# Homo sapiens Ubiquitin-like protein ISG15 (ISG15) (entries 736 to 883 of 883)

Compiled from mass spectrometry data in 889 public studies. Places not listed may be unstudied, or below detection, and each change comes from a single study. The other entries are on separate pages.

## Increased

• STARD7 shRNA knockdown vs control shRNA [human MCF7 breast cancer cells]: 1.8x (n=3)
• palbociclib (7 days) vs DMSO, in serum-containing medium [human MDA-MB-231 breast cancer cells]: 2x (n=2)
• palbociclib (7 days) vs DMSO, serum-free medium for the last 24 h [human MDA-MB-231 breast cancer cells]: 1.9x (n=3)
• palbociclib (7 days) vs DMSO [serum-free culture medium of human MDA-MB-231 breast cancer cells]: 2.1x (n=3)
• MDA-MB-231 triple-negative breast cancer cells vs non-tumorigenic MCF-10A cells [human MDA-MB-231 breast cancer cells vs human MCF-10A breast epithelial cells]: 41x (n=9)
• cytokine treatment vs untreated [human melanoma cells (total cell lysate)]: 35x (n=3)
• formalin-fixed paraffin-embedded vs fresh frozen preservation [WHO grade I meningioma tumour tissue from patients]: 1.5x (n=8)
• doxycycline-induced EWSR1-FLI1 knockdown vs untreated [human MHH-ES-1 Ewing sarcoma cells with doxycycline-inducible EWSR1-FLI1 shRNA]: 2.6x (n=3)
• PMA vs untreated [human MO3.13 oligodendroglial cell line]: 1.5x (n=3)
• LPS (100 ng/ml, 4 h) vs unstimulated [CD14+ monocytes purified from human peripheral blood and cultured 4 h in RPMI with 5% FCS]: quantified only in TRAPS LPS (n=5)
• M1 polarization (LPS + IFN-gamma) vs M2 polarization (IL-4 + IL-13) [in vitro polarized macrophages derived from blood monocytes of healthy donors]: 17x (n=3)
• Zika virus Pf13 (48 h) vs mock-infected [human primary myoblasts from quadriceps muscle]: 4.7x (n=3)
• IGF1 supplementation vs none, day 7 of differentiation [primary human myotubes differentiated in culture from skeletal muscle myoblasts in serum-free medium]: 1.8x (n=4)
• IGF1 supplementation vs none, day 8 of differentiation [primary human myotubes differentiated in culture from skeletal muscle myoblasts in serum-free medium]: 1.7x (n=4)
• SARS-CoV-2 infection (72 h) vs mock infection [primary human nasal epithelial cells differentiated at air-liquid interface]: 17x (n=6)
• IFN-γ (24 h) vs no IFN-γ, both with negative control siRNA [human NCI-H1944 lung adenocarcinoma cells]: 1.3x (n=3)
• IFN-γ (48 h) vs no IFN-γ, both with negative control siRNA [human NCI-H1944 lung adenocarcinoma cells]: 1.6x (n=3)
• IFN-γ (24 h) vs no IFN-γ, both with PTP4A1 siRNA [human NCI-H1944 lung adenocarcinoma cells]: 1.5x (n=3)
• IFN-γ (48 h) vs no IFN-γ, both with PTP4A1 siRNA [human NCI-H1944 lung adenocarcinoma cells]: 2x (n=3)
• DOT1L inhibitor plus EZH2 inhibitor vs DMSO [human OCI-Ly8 diffuse large B cell lymphoma cells]: 1.6x (n=4)
• MEK inhibitor (72 h) vs DMSO [human high-grade serous ovarian cancer cells]: 1.5x (n=3)
• ATG9A knockout vs sgGAL4 control [human OVCAR-8 ovarian cancer cells]: 2.7x (n=3)
• RMC-7977 (168 h) vs DMSO [human PANC-1 pancreatic cancer cells]: 1.9x (n=3)
• pancreatic ductal adenocarcinoma vs normal [formalin-fixed paraffin-embedded pancreas tissue from people]: 8.2x (n=9)
• sotorasib plus JWJ-01-306 vs sotorasib alone (3 days) [human pancreatic ductal adenocarcinoma cells]: 1.9x (n=3)
• sotorasib plus JWJ-01-306 vs sotorasib alone (5 days) [human pancreatic ductal adenocarcinoma cells]: 2.1x (n=3)
• 500 nM brequinar (7 days) vs DMSO [human PaTu-8902 pancreatic cancer cells]: 3.2x (n=3)
• 5 uM brequinar (7 days) vs DMSO [human PaTu-8902 pancreatic cancer cells]: 2.8x (n=3)
• PC3 prostate cancer cells vs benign RWPE-1 cells, both in MEM [human PC3 prostate cancer cells vs human RWPE-1 benign prostate epithelial cells]: 15x (n=3)
• day 3 vs day 0 of neuronal induction, 2D culture [human ReNcell neural stem cells differentiated into neurons]: 2.2x (n=2)
• day 8 vs day 0 of neuronal induction, 2D culture [human ReNcell neural stem cells differentiated into neurons]: 3x (n=2)
• day 18 vs day 0 of neuronal induction, 2D culture [human ReNcell neural stem cells differentiated into neurons]: 1.4x (n=2)
• day 8 vs day 0 of neuronal induction, 3D culture [human ReNcell neural stem cells differentiated into neurons]: 1.4x (n=2)
• 12 h after enzymatic dissociation vs undissociated monolayer [human induced pluripotent stem cell-derived retinal pigment epithelium monolayers]: 1.5x (n=3)
• 48 h after enzymatic dissociation vs undissociated monolayer [human induced pluripotent stem cell-derived retinal pigment epithelium monolayers]: 1.5x (n=3)
• palbociclib alone (enlarged) vs palbociclib plus Torin1 for 6 days [human RPE1 cells arrested in G1 with palbociclib]: 2.4x (n=3)
• enlarged cells vs contact-inhibited cells, both in palbociclib for 6 days [human RPE1 cells arrested in G1 with palbociclib]: 2x (n=3)
• CTCF degradation by IAA (48 h) vs untreated [human SEM B-cell acute lymphoblastic leukemia cells carrying an auxin-inducible degron on CTCF]: 1.3x (n=3)
• 10 µM TBBPA vs DMSO (8 days) [in vitro differentiated human SGBS adipocytes]: 1.6x (n=4)
• differentiation for 10 days vs undifferentiated, wild type [human SH-SY5Y neuroblastoma cells]: 1.5x (n=3)
• 7 days after wounding vs 1 day after wounding [full-thickness skin biopsies from leg wounds of healthy older adults]: 1.7x (n=14)
• Japanese encephalitis virus infection vs mock [human SK-N-SH neuroblastoma cells]: 10x (n=3)
• 500 nM decitabine vs untreated [human SKOV3-IP1 ovarian cancer cells]: 9x (n=3)
• IFNγ priming vs no priming, both infected with EPEC-0 for 2 h [human SNU-C5 colorectal cancer cells]: 2.2x (n=2)
• IFNγ priming vs no priming, both infected with EPEC-1 for 2 h [human SNU-C5 colorectal cancer cells]: 2x (n=2)
• periprosthetic joint infection vs non-infectious arthroplasty failure [sonicate fluid from arthroplasty components removed at revision surgery from people]: 1.9x (n=24)
• SW620 vs SW480 cells [human SW620 colorectal adenocarcinoma cells vs human SW480 colorectal adenocarcinoma cells]: 1.6x (n=3)
• BAP1 overexpression vs control, after syncytiotrophoblast differentiation [syncytiotrophoblasts differentiated in culture from human trophoblast stem cells]: 1.8x (n=3)
• Semliki Forest virus infection vs mock [human THP-1 cells]: 6x (n=4)
• interferon alpha (10 ng/mL, 16 h) vs untreated [human THP-1 monocytic cells]: 3.6x (n=3)
• LPS (100 ng/ml, 8 h) vs unstimulated [PMA-differentiated human THP-1 cells expressing dCas9-KRAB (CRISPRi)]: 6.1x (n=6)
• 40 nM bis-HTE-dd-cGAMP for 18 h vs untreated [human THP-1 monocytic cells]: 22x (n=4)
• heat-inactivated MVA (12 h) vs mock-infected (12 h) [PMA-differentiated human THP-1 macrophages]: 5.1x (n=2)
• M1 polarisation (IFN-γ and LPS) vs unpolarised M0 [serum-free conditioned medium from PMA-differentiated human THP-1 macrophages]: 15x (n=3)
• LPS + IFNγ (48 h) vs PBS control [PMA-differentiated human THP-1 macrophages]: 11x (n=4)
• M1-like polarization (IFN-gamma + LPS) vs M0 macrophages [PMA-differentiated human THP-1 macrophages]: 1.6x (n=3)
• tRNALeu(TAA) transfection vs no tRNA, both with 100 nM camptothecin [human TOV-112D ovarian cancer cells treated with transfection reagent]: 13x (n=3)
• BAP1 overexpression vs control [trophoblast organoids derived from human trophoblast stem cells]: 3.8x (n=3)
• temozolomide for 10 days vs untreated [human U251 glioblastoma cells under continuous temozolomide treatment]: 1.6x (n=5)
• temozolomide for 13 days vs untreated [human U251 glioblastoma cells under continuous temozolomide treatment]: 1.8x (n=5)
• 32 °C vs 37 °C in non-silencing control cells [human U-2 OS osteosarcoma cells]: 3.2x (n=4)
• 32 °C vs 37 °C in CPSF6 knockdown cells [human U-2 OS osteosarcoma cells]: 1.9x (n=4)

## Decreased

• CR-1-31-B (10 nM, 36 h) vs DMSO [human A375 melanoma cells]: 1.5x (n=4)
• CR-1-31-B (10 nM, 36 h) vs DMSO [BRAF-inhibitor-resistant human A375R melanoma cells selected with PLX4032]: 1.7x (n=4)
• osteogenic induction for 14 days vs growth medium (day 0), mock control cells [human ASC/TERT1 adipose-derived mesenchymal stem cells carrying an empty vector]: 3.3x (n=3)
• osteogenic induction for 14 days vs growth medium (day 0), control shRNA cells [human ASC/TERT1 adipose-derived mesenchymal stem cells carrying a control shRNA vector]: 2.7x (n=3)
• conversion into adipocyte-like cells vs non-converted fibroblasts [normal human dermal fibroblasts cultured in vitro]: 2.6x (n=6)
• polychromatophilic stage vs late basophilic stage [FACS-sorted erythroid cells from in vitro differentiation of human CD34+ hematopoietic stem and progenitor cells]: 2.9x (n=4)
• 5 µM clomiphene citrate (24 h) vs untreated [secretome of human fallopian tube secretory epithelial cells expanded in culture from tubal tissue]: 2x (n=3)
• cerebral amyloid angiopathy vs non-demented controls (Braak 0-3) [frontal cortex tissue homogenates from human donors]: 2x (n=5)
• hydrocortisone (2.75 µM, 48 h) vs vehicle [human H1944 lung adenocarcinoma cells grown after hormone deprivation]: 6.7x (n=3)
• gefitinib-resistant HCC827/GR vs parental HCC827 [human HCC827 lung adenocarcinoma cells]: 1.6x (n=3)
• replicative senescent vs proliferative [NP-40-soluble fraction of human IMR90 lung fibroblasts]: 1.6x (n=4)
• day 1 vs day 0 of neuronal differentiation [H9 human embryonic stem cells differentiating into induced neurons by NGN2 induction]: 1.8x (n=2)
• day 2 vs day 0 of neuronal differentiation [H9 human embryonic stem cells differentiating into induced neurons by NGN2 induction]: 2.3x (n=2)
• day 4 vs day 0 of neuronal differentiation [H9 human embryonic stem cells differentiating into induced neurons by NGN2 induction]: 4.7x (n=2)
• day 6 vs day 0 of neuronal differentiation [H9 human embryonic stem cells differentiating into induced neurons by NGN2 induction]: 8.3x (n=2); this study has 3 more such comparisons
• day 7 of neuronal induction vs undifferentiated iPSCs [human iPSC-derived cells carrying doxycycline-inducible NGN2, cultured feeder-free]: 1.6x (n=3)
• day 14 of neuronal induction vs undifferentiated iPSCs [human iPSC-derived cells carrying doxycycline-inducible NGN2, cultured feeder-free]: 2.5x (n=3)
• iPSC 201B7 vs parental dermal fibroblasts [human induced pluripotent stem cells 201B7 vs human dermal fibroblasts HDF1388 in culture]: 2.9x (n=3)
• day 3 of neuronal differentiation vs undifferentiated iPSCs [human KOLF2.1J iPSCs differentiated into neurons in culture]: 2.9x (n=5)
• day 7 of neuronal differentiation vs undifferentiated iPSCs [human KOLF2.1J iPSCs differentiated into neurons in culture]: 9.8x (n=5)
• day 10 of neuronal differentiation vs undifferentiated iPSCs [human KOLF2.1J iPSCs differentiated into neurons in culture]: quantified only in day 0 (n=5)
• day 14 of neuronal differentiation vs undifferentiated iPSCs [human KOLF2.1J iPSCs differentiated into neurons in culture]: quantified only in day 0 (n=5); this study has 2 more such comparisons
• day 5 vs day 3 of doxycycline-induced NGN3 differentiation [human NGN3-inducible iPSC-derived neurons (NGN3m line) differentiated in culture]: 1.7x (n=3)
• PUM2 siRNA vs non-targeting siRNA [human KGN granulosa tumor cells]: 2x (n=3)
• hepatocellular carcinoma tumor vs matched adjacent non-tumor tissue [liver tissue of hepatocellular carcinoma patients]: 1.7x (n=8)
• bicalutamide-resistant vs parental [human LNCaP prostate cancer cells grown in 2D culture]: 2.8x (n=3)
• bicalutamide-resistant vs parental [human LNCaP prostate cancer cells grown as 3D organoids in matrix]: 5.2x (n=4)
• apalutamide-resistant vs parental [human LNCaP prostate cancer cells grown as 3D organoids in matrix]: 2.2x (n=4)
• co-culture with MDA-MB-231 cells (24 h, Transwell) vs culture alone [human MCF7 breast cancer cells]: 1.6x (n=3)
• Plasmax vs DMEM culture medium [human MDA-MB-231BR breast cancer cells]: quantified only in DMEM (n=3)
• M2a (M-CSF, then IL-4 and IL-13) vs M1 (GM-CSF, then LPS and IFN-γ) [primary human monocyte-derived macrophages differentiated in vitro from blood CD14+ monocytes]: 32x (n=4)
• M2c (M-CSF, then IL-10) vs M1 (GM-CSF, then LPS and IFN-γ) [primary human monocyte-derived macrophages differentiated in vitro from blood CD14+ monocytes]: 50x (n=4)
• PRLX-93936 (500 nM, 10 h) vs DMSO [human PANC-1 pancreatic cancer cells]: 1.6x (n=3)
• castration-resistant LNCaP-AI vs hormone-naive LNCaP tumours [orthotopic tumours from human LNCaP prostate cancer cells grown in the prostate of male nude mice]: 5.8x (n=3)
• KSFM vs MEM culture medium in RWPE-1 cells [human RWPE-1 benign prostate epithelial cells]: 2.6x (n=3)
• rosiglitazone vs DMSO (8 days) [in vitro differentiated human SGBS adipocytes]: 2x (n=3)
• 10 µM TBBPS vs DMSO (8 days) [in vitro differentiated human SGBS adipocytes]: 1.9x (n=4)
• 8 days vs 0 min of differentiation [human pluripotent stem cells differentiating into cerebral organoids]: 1.5x (n=4)
• GPX1 shRNA knockdown vs non-targeting control shRNA [human T-5H-FC#1 myxoid liposarcoma model cells transduced with lentiviral shRNA, grown as adherent monolayer cultures]: 2.3x (n=3)
• day 90 vs day 60 [intact dorsal forebrain-enriched telencephalic organoids grown from human H9 embryonic stem cells]: 1.4x (n=3)
• 2-bromopalmitate vs DMSO vehicle [PMA-differentiated human THP-1 macrophages stimulated with LPS and IFNγ for 3 h]: 3x (n=3)
• fucoidan (50 µg/ml) vs no fucoidan, both M1-like polarized [PMA-differentiated human THP-1 macrophages]: 1.7x (n=3)
• CPSF6 knockdown vs non-silencing control, both at 32 °C [human U-2 OS osteosarcoma cells]: 2.2x (n=4)
• TBXT-inhibiting DARPin D4 vs control DARPin E3_5, both with non-targeting sgRNA [human UM-Chor1 chordoma cells expressing Cas9]: 9.9x (n=3)
• TBXT-inhibiting DARPin D4 vs control DARPin E3_5, both with IGFBP3 knockout [human UM-Chor1 chordoma cells expressing Cas9]: 2.8x (n=3)

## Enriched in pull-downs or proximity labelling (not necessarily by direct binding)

• V5-LAP3 pull-down vs V5-EGFP pull-down, both after IFNα [anti-V5 pull-downs from human A549 cells expressing doxycycline-induced V5-tagged proteins]: quantified only in LAP3 IFN (n=3)
• 3xFLAG-AMBRA1 pull-down vs 3xFLAG alone [anti-FLAG pull-downs from human CHLA-06 atypical teratoid rhabdoid tumor cells]: 6.7x (n=5)
• 3xFLAG-AMBRA1 pull-down vs 3xFLAG alone, both with pevonedistat [anti-FLAG pull-downs from human CHLA-06 atypical teratoid rhabdoid tumor cells]: 2.5x (n=5)
• full-length MAVS-FLAG pull-down vs eDHFR-FLAG control [anti-FLAG pull-downs from human HEK293T cells]: quantified only in MAVS full-length (n=3)
• FLAG-GAPDH pull-down vs FLAG-GFP alone, both with wild-type HA-ISG15 [anti-FLAG pull-downs from human HEK293T cells co-expressing the ISG15 conjugation enzymes E1, E2 and E3]: 10x (n=3)
• anti-AAK1 IP from wild-type vs AAK1 knockout cells [anti-AAK1 immunoprecipitates from human hTERT RPE1 cells]: 5.6x (n=4)
• ISG15 pull-down in wild-type vs ISG15 knockout cells [anti-ISG15 immunoprecipitates from human MDA-MB-231 breast cancer cells]: quantified only in wild type (n=2)
• LOX-BioID pull-down vs control pull-down [streptavidin pull-downs from human MDA-MB-468 cells]: quantified only in LOX BioID (n=3)
• IFNAR1-TurboID vs Lyn11-GFP-TurboID, both with IFN-α2 for 20 min [streptavidin pull-downs of biotinylated proteins from human MRC-5/hTERT lung fibroblasts expressing TurboID fusions]: quantified only in IFNAR1 20 min (n=3)
• TYK2-TurboID vs TurboID-GFP-NES, no IFN-α2 [streptavidin pull-downs of biotinylated proteins from human MRC-5/hTERT lung fibroblasts expressing TurboID fusions]: quantified only in TYK2 0 min (n=3)
• TYK2-TurboID vs TurboID-GFP-NES, both with IFN-α2 for 20 min [streptavidin pull-downs of biotinylated proteins from human MRC-5/hTERT lung fibroblasts expressing TurboID fusions]: quantified only in TYK2 20 min (n=3)
• TYK2-TurboID vs TurboID-GFP-NES, both with IFN-α2 for 120 min [streptavidin pull-downs of biotinylated proteins from human MRC-5/hTERT lung fibroblasts expressing TurboID fusions]: quantified only in TYK2 120 min (n=3)
• EVI1 IP vs IgG IP, in 4x PLASS control cells [anti-EVI1 immunoprecipitates from nuclear lysates of human MUTZ3 cells vs IgG control immunoprecipitates from nuclear lysates of human MUTZ3 cells]: quantified only in EVI1 IP PLASS (n=3)
• EVI1 IP vs IgG IP, in 4x PLDLS cells [anti-EVI1 immunoprecipitates from nuclear lysates of human MUTZ3 cells vs IgG control immunoprecipitates from nuclear lysates of human MUTZ3 cells]: quantified only in EVI1 IP PLDLS (n=3)
• 1 µM XO44 probe vs no probe (DMSO only) [XO44 probe pull-downs from human MV4-11 cells]: 3x (n=2)
• BirA*-KRasG12V pull-down vs BirA* alone, cells on plastic dishes [streptavidin pull-downs from a human pancreatic cell line (KP4, Suit-2 or h6c7) expressing BirA* constructs]: 2.3x (n=3)
• GFP-WDR34 wild type pull-down vs GFP alone [GFP-trap pull-downs from human RPE1 WDR34-knockout cells stably expressing GFP-tagged proteins, after DSP cross-linking]: 3.7x (n=3)
• MX2-TurboID fusion vs TurboID released from MX2 (T2A control), no interferon [streptavidin pull-downs of biotinylated proteins from human U87-MG cells expressing doxycycline-induced MX2 constructs with TurboID]: 2.7x (n=4)

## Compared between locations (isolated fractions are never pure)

• embryonal carcinoma cells vs foreskin fibroblasts [Homo sapiens]: quantified only in EC cells (n=3)
• primary adipocytes vs stromal vascular fraction [Homo sapiens]: 3.7x lower (n=7)
• EV-rich SEC fraction vs bulk protein SEC fraction [Homo sapiens ascites]: 8.1x higher (n=12)
• immune-enriched vs tumor-enriched cellular neighborhood [archival FFPE triple-negative breast cancer tissue, laser-microdissected cellular neighborhoods]: 2.4x lower (n=4)
• nucleus vs cytosol, resting cells [Homo sapiens CD4+ T cells]: 1.8x lower (n=3)
• membrane/organelle fraction vs cytosol, resting cells [Homo sapiens CD4+ T cells]: 1.6x lower (n=3)
• isolated cerebral vessels vs bulk cortical tissue [cortical brain tissue of healthy adult humans]: 3.8x higher (n=4)
• embryonic stem cells vs foreskin fibroblasts [Homo sapiens]: quantified only in hESCs (n=3)
• nuclear vs cytoplasmic fraction, mock-infected [Homo sapiens foreskin fibroblasts]: 2.3x lower (n=3)
• HBMEC/ciB vs hCMEC/D3 plasma membrane [Homo sapiens plasma membrane]: 2.7x higher (n=3)
• immortalized HCMEC/D3 cells vs primary HBMVEC [Homo sapiens]: 3.4x higher (n=3)
• HUVECs vs iPSCs [Homo sapiens]: 25x higher (n=3)
• hiPS cells vs HEK293 cells, both carrying inducible KRAB-dCas9 [Homo sapiens]: quantified only in inducible CRISPRi hiPSC (n=3)
• KURAMOCHI vs OVSAHO cells [Homo sapiens]: 18x higher (n=6)
• KURAMOCHI vs NIHOVCAR3 cells [Homo sapiens]: 15x higher (n=6)
• KURAMOCHI vs CAOV3 cells [Homo sapiens]: 2.8x higher (n=6)
• hSYN1::dTomato+ neurons vs SOX2::EGFP+ progenitors at day 120 [Homo sapiens]: 1.5x lower (n=3)
• RKO cells vs iPSCs [Homo sapiens]: 6.1x higher (n=3)
• SCC-25 cells vs HSC-6 cells [Homo sapiens]: 1.6x higher (n=3)
• skull vs pelvis [Homo sapiens]: 2.5x lower (n=15)
• fibroblast-like synoviocytes vs mesenchymal stromal cells [Homo sapiens]: 1.8x lower (n=5)

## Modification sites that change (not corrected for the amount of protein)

• K35 acetylation (P05161): HDAC3 knockout with catalytically inactive HDAC3 vs wild type [human HAP1 cells]: 2x higher (n=3)
• Y140 phosphotyrosine (P05161): ETC-159 (56 h) vs vehicle [orthotopic xenograft tumours of human HPAF-II pancreatic cancer cells in NSG mice]: 2.3x higher (n=5)